== A0A287TGW6 – Uncharacterized protein, Hordeum vulgare ==

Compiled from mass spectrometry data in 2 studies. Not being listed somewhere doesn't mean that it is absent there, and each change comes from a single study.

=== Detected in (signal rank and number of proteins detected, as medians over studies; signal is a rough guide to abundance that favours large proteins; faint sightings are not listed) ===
root: #110 of 1900 (1 study)
shoot: #120 of 1800 (1 study)
root tip: #320 of 3900 (1 study)